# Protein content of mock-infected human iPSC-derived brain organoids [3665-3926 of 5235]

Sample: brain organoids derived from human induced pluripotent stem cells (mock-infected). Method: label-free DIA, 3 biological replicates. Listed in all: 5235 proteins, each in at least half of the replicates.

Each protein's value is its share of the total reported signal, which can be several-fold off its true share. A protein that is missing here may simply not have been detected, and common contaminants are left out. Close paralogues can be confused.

RNA-binding protein 33 (RBM33) [Q96EV2] [11 ppm]
Ribosomal RNA small subunit methyltransferase NEP1 (EMG1) [Q92979] [11 ppm]
Amyloid beta precursor protein binding family B member 1 (APBB1) [O00213] [11 ppm]
Receptor-type tyrosine-protein phosphatase gamma (PTPRG) [P23470] [11 ppm]
CWF19-like protein 1 (CWF19L1) [Q69YN2] [11 ppm]
Protein-lysine N-trimethyltransferase SMYD5 (SMYD5) [Q6GMV2] [11 ppm]
Large ribosomal subunit protein bL9m (MRPL9) [Q9BYD2] [11 ppm]
Serine/threonine-protein phosphatase 6 regulatory ankyrin repeat subunit A (ANKRD28) [O15084] [11 ppm]
Cell cycle exit and neuronal differentiation protein 1 (CEND1) [Q8N111] [11 ppm]
Pre-B-cell leukemia transcription factor 2 (PBX2) [P40425] [11 ppm]
Iron-sulfur cluster assembly enzyme ISCU (ISCU) [Q9H1K1] [11 ppm]
Transcriptional repressor p66-alpha (GATAD2A) [Q86YP4] [11 ppm]
Transcription factor 20 (TCF20) [Q9UGU0] [11 ppm]
Dolichyl-diphosphooligosaccharide--protein glycosyltransferase subunit DAD1 (DAD1) [P61803] [11 ppm]
DDB1- and CUL4-associated factor 1 (DCAF1) [Q9Y4B6] [11 ppm]
Protein adenylyltransferase SelO, mitochondrial (SELENOO) [Q9BVL4] [11 ppm]
DnaJ homolog subfamily B member 5 (DNAJB5) [O75953] [11 ppm]
Secernin-2 (SCRN2) [Q96FV2] [11 ppm]
N-terminal EF-hand calcium-binding protein 2 (NECAB2) [Q7Z6G3] [11 ppm]
Metaxin-2 (MTX2) [O75431] [11 ppm]
Arginine/serine-rich coiled-coil protein 2 (RSRC2) [Q7L4I2] [11 ppm]
Trafficking protein particle complex subunit 6B (TRAPPC6B) [Q86SZ2] [11 ppm]
Astrotactin-1 (ASTN1) [O14525] [11 ppm]
Protein arginine N-methyltransferase 2 (PRMT2) [P55345] [11 ppm]
A-kinase anchor protein 8 (AKAP8) [O43823] [11 ppm]
Serine/threonine-protein kinase VRK1 (VRK1) [Q99986] [11 ppm]
HAUS augmin-like complex subunit 5 (HAUS5) [O94927] [11 ppm]
Vasodilator-stimulated phosphoprotein (VASP) [P50552] [11 ppm]
Neurofibromin (NF1) [P21359] [11 ppm]
Melanoma inhibitory activity protein 2 (MIA2) [Q96PC5] [11 ppm]
Choline transporter-like protein 1 (SLC44A1) [Q8WWI5] [11 ppm]
Large neutral amino acids transporter small subunit 2 (SLC7A8) [Q9UHI5] [11 ppm]
Caytaxin (ATCAY) [Q86WG3] [11 ppm]
DNA primase large subunit (PRIM2) [P49643] [11 ppm]
SCY1-like protein 2 (SCYL2) [Q6P3W7] [11 ppm]
Thioredoxin-related transmembrane protein 2 (TMX2) [Q9Y320] [11 ppm]
Cystathionine beta-synthase (CBS) [P35520] [11 ppm]
Protein FRG1 (FRG1) [Q14331] [11 ppm]
Serine/threonine-protein phosphatase 1 regulatory subunit 10 (PPP1R10) [Q96QC0] [11 ppm]
Mitochondrial import inner membrane translocase subunit Tim29 (TIMM29) [Q9BSF4] [11 ppm]
Sarcosine dehydrogenase, mitochondrial (SARDH) [Q9UL12] [11 ppm]
HLA class I histocompatibility antigen, A alpha chain (HLA-A) [P04439] [11 ppm]
Origin recognition complex subunit 4 (ORC4) [O43929] [11 ppm]
Protein NDRG4 (NDRG4) [Q9ULP0] [11 ppm]
Peroxisomal 2,4-dienoyl-CoA reductase [(3E)-enoyl-CoA-producing] (DECR2) [Q9NUI1] [11 ppm]
Required for meiotic nuclear division protein 1 homolog (RMND1) [Q9NWS8] [11 ppm]
Anion exchange protein 2 (SLC4A2) [P04920] [11 ppm]
Tenascin (TNC) [P24821] [11 ppm]
U6 snRNA-associated Sm-like protein LSm3 (LSM3) [P62310] [11 ppm]
Deoxycytidylate deaminase (DCTD) [P32321] [11 ppm]
Serine/arginine-rich splicing factor 4 (SRSF4) [Q08170] [11 ppm]
Probable phospholipid-transporting ATPase IIA (ATP9A) [O75110] [11 ppm]
Homeobox protein ARX (ARX) [Q96QS3] [11 ppm]
Protein FAM114A2 (FAM114A2) [Q9NRY5] [11 ppm]
Mothers against decapentaplegic homolog 4 (SMAD4) [Q13485] [11 ppm]
Serine/threonine-protein phosphatase 2A 55 kDa regulatory subunit B delta isoform (PPP2R2D) [Q66LE6] [11 ppm]
Probable glutathione peroxidase 8 (GPX8) [Q8TED1] [11 ppm]
Derlin-2 (DERL2) [Q9GZP9] [11 ppm]
Argininosuccinate synthase (ASS1) [P00966] [10 ppm]
ADP-ribosylation factor-like protein 6-interacting protein 4 (ARL6IP4) [Q66PJ3] [10 ppm]
Histone acetyltransferase KAT8 (KAT8) [Q9H7Z6] [10 ppm]
Small ribosomal subunit protein mS29 (DAP3) [P51398] [10 ppm]
Ashwin (C2orf49) [Q9BVC5] [10 ppm]
Receptor expression-enhancing protein 1 (REEP1) [Q9H902] [10 ppm]
NPC intracellular cholesterol transporter 1 (NPC1) [O15118] [10 ppm]
Pleckstrin homology-like domain family B member 1 (PHLDB1) [Q86UU1] [10 ppm]
Paired box protein Pax-6 (PAX6) [P26367] [10 ppm]
Centrin-2 (CETN2) [P41208] [10 ppm]
Rho GTPase-activating protein 17 (ARHGAP17) [Q68EM7] [10 ppm]
Conserved oligomeric Golgi complex subunit 2 (COG2) [Q14746] [10 ppm]
Proteasome assembly chaperone 2 (PSMG2) [Q969U7] [10 ppm]
Protein unc-119 homolog A (UNC119) [Q13432] [10 ppm]
Nibrin (NBN) [O60934] [10 ppm]
Bcl-2 homologous antagonist/killer (BAK1) [Q16611] [10 ppm]
Peroxisomal membrane protein PEX14 (PEX14) [O75381] [10 ppm]
Small ribosomal subunit protein mS25 (MRPS25) [P82663] [10 ppm]
Serine/threonine-protein kinase TAO1 (TAOK1) [Q7L7X3] [10 ppm]
Exonuclease 3'-5' domain-containing protein 2 (EXD2) [Q9NVH0] [10 ppm]
Centrosomal protein of 97 kDa (CEP97) [Q8IW35] [10 ppm]
Dehydrogenase/reductase SDR family member 1 (DHRS1) [Q96LJ7] [10 ppm]
Importin subunit alpha-6 (KPNA5) [O15131] [10 ppm]
GTP cyclohydrolase 1 feedback regulatory protein (GCHFR) [P30047] [10 ppm]
MFS-type transporter SLC18B1 (SLC18B1) [Q6NT16] [10 ppm]
Carboxypeptidase E (CPE) [P16870] [10 ppm]
tRNA (guanine-N(7)-)-methyltransferase (METTL1) [Q9UBP6] [10 ppm]
Ribonucleoside-diphosphate reductase subunit M2 (RRM2) [P31350] [10 ppm]
Intraflagellar transport protein 52 homolog (IFT52) [Q9Y366] [10 ppm]
Steroid receptor RNA activator 1 (SRA1) [Q9HD15] [10 ppm]
Rho GTPase-activating protein 12 (ARHGAP12) [Q8IWW6] [10 ppm]
MYND-type zinc finger-containing chromatin reader ZMYND8 (ZMYND8) [Q9ULU4] [10 ppm]
Ubiquitin-associated domain-containing protein 2 (UBAC2) [Q8NBM4] [10 ppm]
RAB7A-interacting MON1-CCZ1 complex subunit 1 (RIMOC1) [A6NDU8] [9.9 ppm]
Sideroflexin-3 (SFXN3) [Q9BWM7] [9.9 ppm]
PIH1 domain-containing protein 1 (PIH1D1) [Q9NWS0] [9.8 ppm]
Protein FAM98A (FAM98A) [Q8NCA5] [9.8 ppm]
Small ribosomal subunit protein uS15m (MRPS15) [P82914] [9.8 ppm]
Protein arginine N-methyltransferase 3 (PRMT3) [O60678] [9.8 ppm]
COUP transcription factor 1 (NR2F1) [P10589] [9.8 ppm]
Carboxypeptidase D (CPD) [O75976] [9.8 ppm]
Septin-10 (SEPTIN10) [Q9P0V9] [9.8 ppm]
Importin-13 (IPO13) [O94829] [9.8 ppm]
Sec1 family domain-containing protein 2 (SCFD2) [Q8WU76] [9.7 ppm]
Chromatin assembly factor 1 subunit B (CHAF1B) [Q13112] [9.7 ppm]
Small ribosomal subunit protein uS11m (MRPS11) [P82912] [9.7 ppm]
Lactadherin (MFGE8) [Q08431] [9.7 ppm]
Clustered mitochondria protein homolog (CLUH) [O75153] [9.7 ppm]
NADH dehydrogenase [ubiquinone] 1 beta subcomplex subunit 6 (NDUFB6) [O95139] [9.7 ppm]
Protein FAM107B (FAM107B) [Q9H098] [9.7 ppm]
Uncharacterized protein KIAA0930 (KIAA0930) [Q6ICG6] [9.7 ppm]
Protein FMC1 homolog (FMC1) [Q96HJ9] [9.7 ppm]
Signal transducer and activator of transcription 3 (STAT3) [P40763] [9.7 ppm]
Neutral amino acid transporter A (SLC1A4) [P43007] [9.7 ppm]
Peroxisomal targeting signal 1 receptor (PEX5) [P50542] [9.7 ppm]
S1 RNA-binding domain-containing protein 1 (SRBD1) [Q8N5C6] [9.7 ppm]
Pachytene checkpoint protein 2 homolog (TRIP13) [Q15645] [9.6 ppm]
Gasdermin-E (GSDME) [O60443] [9.6 ppm]
Methylglutaconyl-CoA hydratase, mitochondrial (AUH) [Q13825] [9.6 ppm]
Protein canopy homolog 4 (CNPY4) [Q8N129] [9.6 ppm]
Pannexin-1 (PANX1) [Q96RD7] [9.6 ppm]
NF-X1-type zinc finger protein NFXL1 (NFXL1) [Q6ZNB6] [9.6 ppm]
COMM domain-containing protein 10 (COMMD10) [Q9Y6G5] [9.5 ppm]
La-related protein 4 (LARP4) [Q71RC2] [9.5 ppm]
Trafficking protein particle complex subunit 1 (TRAPPC1) [Q9Y5R8] [9.5 ppm]
UPF0598 protein C8orf82 (C8orf82) [Q6P1X6] [9.5 ppm]
Alpha-ketoglutarate dehydrogenase component 4 (KGD4) [P82909] [9.5 ppm]
Palmdelphin (PALMD) [Q9NP74] [9.5 ppm]
RNA 3'-terminal phosphate cyclase-like protein (RCL1) [Q9Y2P8] [9.5 ppm]
Telomeric repeat-binding factor 2 (TERF2) [Q15554] [9.5 ppm]
Importin-8 (IPO8) [O15397] [9.5 ppm]
High mobility group protein 20A (HMG20A) [Q9NP66] [9.5 ppm]
Vezatin (VEZT) [Q9HBM0] [9.5 ppm]
Dynein axonemal assembly factor 10 (DNAAF10) [Q96MX6] [9.4 ppm]
Arginine/serine-rich protein PNISR (PNISR) [Q8TF01] [9.4 ppm]
Platelet-derived growth factor receptor beta (PDGFRB) [P09619] [9.4 ppm]
Armadillo repeat-containing protein 8 (ARMC8) [Q8IUR7] [9.4 ppm]
L-fucose kinase (FCSK) [Q8N0W3] [9.4 ppm]
Laminin subunit gamma-1 (LAMC1) [P11047] [9.4 ppm]
StAR-related lipid transfer protein 7, mitochondrial (STARD7) [Q9NQZ5] [9.4 ppm]
Dual specificity calcium/calmodulin-dependent 3',5'-cyclic nucleotide phosphodiesterase 1A (PDE1A) [P54750] [9.4 ppm]
Ras-related protein Rab-4B (RAB4B) [P61018] [9.4 ppm]
Opioid-binding protein/cell adhesion molecule (OPCML) [Q14982] [9.4 ppm]
GEM-interacting protein (GMIP) [Q9P107] [9.4 ppm]
U3 small nucleolar RNA-associated protein 15 homolog (UTP15) [Q8TED0] [9.4 ppm]
Ankycorbin (RAI14) [Q9P0K7] [9.4 ppm]
Multiple epidermal growth factor-like domains protein 10 (MEGF10) [Q96KG7] [9.3 ppm]
Cytosolic arginine sensor for mTORC1 subunit 2 (CASTOR2) [A6NHX0] [9.3 ppm]
B-cell lymphoma/leukemia 11B (BCL11B) [Q9C0K0] [9.3 ppm]
Cytoplasmic dynein 2 heavy chain 1 (DYNC2H1) [Q8NCM8] [9.3 ppm]
Peroxidasin homolog (PXDN) [Q92626] [9.3 ppm]
Importin-11 (IPO11) [Q9UI26] [9.3 ppm]
Mortality factor 4-like protein 1 (MORF4L1) [Q9UBU8] [9.3 ppm]
Rap guanine nucleotide exchange factor 2 (RAPGEF2) [Q9Y4G8] [9.3 ppm]
Integrator complex subunit 7 (INTS7) [Q9NVH2] [9.2 ppm]
Vinexin (SORBS3) [O60504] [9.2 ppm]
Small ribosomal subunit protein uS2m (MRPS2) [Q9Y399] [9.2 ppm]
Protein FAM91A1 (FAM91A1) [Q658Y4] [9.2 ppm]
NAC-alpha domain-containing protein 1 (NACAD) [O15069] [9.2 ppm]
Arfaptin-2 (ARFIP2) [P53365] [9.2 ppm]
Gamma-tubulin complex component 6 (TUBGCP6) [Q96RT7] [9.1 ppm]
Guided entry of tail-anchored proteins factor 1 (GET1) [O00258] [9.1 ppm]
TAF6-like RNA polymerase II p300/CBP-associated factor-associated factor 65 kDa subunit 6L (TAF6L) [Q9Y6J9] [9.1 ppm]
RNA-binding protein 15 (RBM15) [Q96T37] [9.1 ppm]
Tuftelin-interacting protein 11 (TFIP11) [Q9UBB9] [9.1 ppm]
Armadillo repeat-containing protein 10 (ARMC10) [Q8N2F6] [9.1 ppm]
Solute carrier family 22 member 17 (SLC22A17) [Q8WUG5] [9.1 ppm]
Ermin (ERMN) [Q8TAM6] [9.1 ppm]
Protein OSCP1 (OSCP1) [Q8WVF1] [9.1 ppm]
Alpha-parvin (PARVA) [Q9NVD7] [9 ppm]
YTH domain-containing family protein 1 (YTHDF1) [Q9BYJ9] [9 ppm]
CTD small phosphatase-like protein 2 (CTDSPL2) [Q05D32] [9 ppm]
Alanine--tRNA ligase, mitochondrial (AARS2) [Q5JTZ9] [9 ppm]
Trafficking protein particle complex subunit 13 (TRAPPC13) [A5PLN9] [9 ppm]
Beta-mannosidase (MANBA) [O00462] [9 ppm]
U3 small nucleolar ribonucleoprotein protein IMP4 (IMP4) [Q96G21] [9 ppm]
HCLS1-binding protein 3 (HS1BP3) [Q53T59] [9 ppm]
CXXC-type zinc finger protein 1 (CXXC1) [Q9P0U4] [9 ppm]
Ras-related protein Rap-2a (RAP2A) [P10114] [9 ppm]
WD repeat-containing protein 36 (WDR36) [Q8NI36] [8.9 ppm]
Tectonic-3 (TCTN3) [Q6NUS6] [8.9 ppm]
Deoxyguanosine kinase, mitochondrial (DGUOK) [Q16854] [8.9 ppm]
Hydroxymethylglutaryl-CoA lyase, mitochondrial (HMGCL) [P35914] [8.9 ppm]
Uroporphyrinogen-III synthase (Mgu) [P10746] [8.9 ppm]
Glutaminyl-peptide cyclotransferase-like protein (QPCTL) [Q9NXS2] [8.8 ppm]
Mitochondrial import inner membrane translocase subunit Tim13 (TIMM13) [Q9Y5L4] [8.8 ppm]
NADH dehydrogenase [ubiquinone] iron-sulfur protein 4, mitochondrial (NDUFS4) [O43181] [8.8 ppm]
Integrator complex subunit 12 (INTS12) [Q96CB8] [8.8 ppm]
GDP-fucose protein O-fucosyltransferase 2 (POFUT2) [Q9Y2G5] [8.8 ppm]
HAUS augmin-like complex subunit 6 (HAUS6) [Q7Z4H7] [8.8 ppm]
TBC1 domain family member 23 (TBC1D23) [Q9NUY8] [8.8 ppm]
Protein mono-ADP-ribosyltransferase PARP16 (PARP16) [Q8N5Y8] [8.8 ppm]
Interferon regulatory factor 2-binding protein 1 (IRF2BP1) [Q8IU81] [8.8 ppm]
CREB-binding protein (CREBBP) [Q92793] [8.8 ppm]
Large ribosomal subunit protein uL13m (MRPL13) [Q9BYD1] [8.8 ppm]
mRNA-decapping enzyme 1A (DCP1A) [Q9NPI6] [8.8 ppm]
Zinc finger protein 629 (ZNF629) [Q9UEG4] [8.7 ppm]
TNF receptor-associated factor 6 (TRAF6) [Q9Y4K3] [8.7 ppm]
Gem-associated protein 4 (GEMIN4) [P57678] [8.7 ppm]
Nucleoside diphosphate kinase homolog 7 (NME7) [Q9Y5B8] [8.7 ppm]
E3 ubiquitin-protein ligase CBL-B (CBLB) [Q13191] [8.7 ppm]
Phosphofurin acidic cluster sorting protein 2 (PACS2) [Q86VP3] [8.7 ppm]
Kinesin-like protein KIF11 (KIF11) [P52732] [8.7 ppm]
mRNA (2'-O-methyladenosine-N(6)-)-methyltransferase (PCIF1) [Q9H4Z3] [8.7 ppm]
Sacsin (SACS) [Q9NZJ4] [8.7 ppm]
GPI-anchor transamidase component PIGU (PIGU) [Q9H490] [8.7 ppm]
IQ motif and SEC7 domain-containing protein 1 (IQSEC1) [Q6DN90] [8.7 ppm]
Clathrin coat assembly protein AP180 (SNAP91) [O60641] [8.7 ppm]
Methylated-DNA--protein-cysteine methyltransferase (MGMT) [P16455] [8.7 ppm]
Anaphase-promoting complex subunit 1 (ANAPC1) [Q9H1A4] [8.7 ppm]
Mediator of RNA polymerase II transcription subunit 18 (MED18) [Q9BUE0] [8.6 ppm]
Bifunctional arginine demethylase and lysyl-hydroxylase JMJD6 (JMJD6) [Q6NYC1] [8.6 ppm]
DDB1- and CUL4-associated factor 8 (DCAF8) [Q5TAQ9] [8.6 ppm]
Retinoic acid receptor RXR-beta (RXRB) [P28702] [8.6 ppm]
Ankyrin repeat domain-containing protein 50 (ANKRD50) [Q9ULJ7] [8.6 ppm]
Myc-associated zinc finger protein (MAZ) [P56270] [8.6 ppm]
Transmembrane emp24 domain-containing protein 3 (TMED3) [Q9Y3Q3] [8.6 ppm]
Protein cereblon (CRBN) [Q96SW2] [8.6 ppm]
Neural cell adhesion molecule L1-like protein (CHL1) [O00533] [8.6 ppm]
Ephrin type-A receptor 5 (EPHA5) [P54756] [8.5 ppm]
Synapsin-1 (SYN1) [P17600] [8.5 ppm]
Transmembrane protein 209 (TMEM209) [Q96SK2] [8.5 ppm]
E3 ubiquitin-protein ligase RNF114 (RNF114) [Q9Y508] [8.5 ppm]
ATP synthase subunit s, mitochondrial (DMAC2L) [Q99766] [8.5 ppm]
Cilia- and flagella-associated protein 410 (CFAP410) [O43822] [8.5 ppm]
Origin recognition complex subunit 2 (ORC2) [Q13416] [8.5 ppm]
Lipolysis-stimulated lipoprotein receptor (LSR) [Q86X29] [8.5 ppm]
SNARE-associated protein Snapin (SNAPIN) [O95295] [8.5 ppm]
Putative protein-lysine deacylase ABHD14B (ABHD14B) [Q96IU4] [8.5 ppm]
ATP-binding cassette sub-family F member 3 (ABCF3) [Q9NUQ8] [8.5 ppm]
Myb/SANT-like DNA-binding domain-containing protein 2 (MSANTD2) [Q6P1R3] [8.5 ppm]
Exosome complex component 10 (EXOSC10) [Q01780] [8.5 ppm]
Ribonuclease P protein subunit p30 (RPP30) [P78346] [8.4 ppm]
Protein Wnt-4 (WNT4) [P56705] [8.4 ppm]
MOB kinase activator 2 (MOB2) [Q70IA6] [8.4 ppm]
Ferrochelatase, mitochondrial (FECH) [P22830] [8.4 ppm]
Cytoplasmic phosphatidylinositol transfer protein 1 (PITPNC1) [Q9UKF7] [8.4 ppm]
FAST kinase domain-containing protein 4 (TBRG4) [Q969Z0] [8.4 ppm]
Heat shock 70 kDa protein 14 (HSPA14) [Q0VDF9] [8.4 ppm]
Calcium-transporting ATPase type 2C member 1 (ATP2C1) [P98194] [8.4 ppm]
Rho GTPase-activating protein 5 (ARHGAP5) [Q13017] [8.4 ppm]
UPF0461 protein C5orf24 (C5orf24) [Q7Z6I8] [8.4 ppm]
Zinc finger TRAF-type-containing protein 1 (ZFTRAF1) [P0DTL6] [8.3 ppm]
Serine/threonine-protein kinase DCLK2 (DCLK2) [Q8N568] [8.3 ppm]
Actin-related protein 2/3 complex subunit 1B (ARPC1B) [O15143] [8.3 ppm]
Calcium-binding protein 39-like (CAB39L) [Q9H9S4] [8.3 ppm]
U3 small nucleolar RNA-interacting protein 2 (RRP9) [O43818] [8.3 ppm]
Exosome complex component RRP4 (EXOSC2) [Q13868] [8.3 ppm]
Glutathione S-transferase C-terminal domain-containing protein (GSTCD) [Q8NEC7] [8.3 ppm]
Methionine aminopeptidase 2 (METAP2) [P50579] [8.3 ppm]
Ephrin type-A receptor 7 (EPHA7) [Q15375] [8.2 ppm]
Integrator complex subunit 3 (INTS3) [Q68E01] [8.2 ppm]
RISC-loading complex subunit TARBP2 (TARBP2) [Q15633] [8.2 ppm]
YEATS domain-containing protein 4 (YEATS4) [O95619] [8.2 ppm]
Diphthine methyl ester synthase (DPH5) [Q9H2P9] [8.1 ppm]
Large ribosomal subunit protein uL29m (MRPL47) [Q9HD33] [8.1 ppm]
Dual specificity mitogen-activated protein kinase kinase 7 (MAP2K7) [O14733] [8.1 ppm]
Coilin (COIL) [P38432] [8.1 ppm]
General transcription factor 3C polypeptide 5 (GTF3C5) [Q9Y5Q8] [8.1 ppm]
Cyclin-dependent kinase 7 (CDK7) [P50613] [8.1 ppm]
Carbamoyl-phosphate synthase [ammonia], mitochondrial (CPS1) [P31327] [8.1 ppm]
Adrenodoxin, mitochondrial (FDX1) [P10109] [8.1 ppm]
Clavesin-1 (CLVS1) [Q8IUQ0] [8.1 ppm]
Multiple myeloma tumor-associated protein 2 (MMTAG2) [Q9BU76] [8.1 ppm]